# unc-18 Acetylcholine regulator unc-18 in Caenorhabditis elegans

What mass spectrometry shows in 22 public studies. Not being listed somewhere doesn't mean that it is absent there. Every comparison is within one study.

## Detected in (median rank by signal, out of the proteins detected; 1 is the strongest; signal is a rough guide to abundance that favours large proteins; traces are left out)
  dauer larva	no. 840 of 3100 (1 study)
  L4 larva	no. 1500 of 6000 (1 study)
  young adult	no. 1500 of 5200 (2 studies)
  larva	no. 1300 of 3300 (1 study)
  whole animal	no. 1800 of 5000 (3 studies)
  adult worm	no. 1200 of 2100 (1 study)
  whole organism	no. 1800 of 4100 (6 studies, 1600 to 2100)
  whole body	no. 2000 of 5200 (6 studies, 1400 to 2900)
  gravid adult	no. 1800 of 3400 (1 study)

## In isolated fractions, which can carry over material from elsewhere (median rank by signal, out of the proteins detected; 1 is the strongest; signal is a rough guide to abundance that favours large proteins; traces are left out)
  whole-animal lysate, insoluble fraction	no. 680 of 2700 (1 study)
  whole animal, insoluble fraction	no. 1000 of 3900 (1 study)
  whole-animal lysate, soluble fraction	no. 1200 of 4000 (1 study)

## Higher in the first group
  insoluble protein aggregates from Caenorhabditis elegans | day 6 vs day 0, wild type | 1.7-fold (n=3)
  whole day 5 adult Caenorhabditis elegans worms | rpn-6 RNAi vs empty vector RNAi | quantified only in rpn-6 RNAi (n=3)
  whole 4-day-old adult Caenorhabditis elegans EG1285 unc-47p::GFP GABAergic reporter worms | 200 µg/mL silica nanoparticles vs water mock control | 1.8-fold (n=6)

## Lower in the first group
  whole daf-2(e1370) mutant Caenorhabditis elegans larvae | L3 larvae (exiting dauer) vs dauer larvae | 3.1-fold (n=3)
  soluble fraction of lysate from non-synchronized hsp-17 deletion Caenorhabditis elegans heated at 37 °C | added Sip1 vs no added chaperone | 1.9-fold (n=4)
  whole adult Caenorhabditis elegans worms fed E. coli HT115 | tif-1A RNAi vs control RNAi at adult day 12 | 2.4-fold (n=5)
  whole adult Caenorhabditis elegans worms fed E. coli HT115 | ncl-1 RNAi vs control RNAi at adult day 6 | 1.6-fold (n=5)

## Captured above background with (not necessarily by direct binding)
  immunoprecipitates from wild-type Caenorhabditis elegans at day 5 of adulthood | anti-Lys48-linked polyubiquitin IP vs anti-FLAG control IP | quantified only in K48 polyUb IP (n=3)
  antiserum co-immunoprecipitations from lysate of mixed-stage Caenorhabditis elegans worms | Sip1 pull-down vs pre-immune serum control, at 37 °C | 5.1-fold (n=3)
  antiserum co-immunoprecipitations from lysate of mixed-stage Caenorhabditis elegans worms | Hsp16.2 pull-down vs pre-immune serum control, at 37 °C | 5.3-fold (n=3)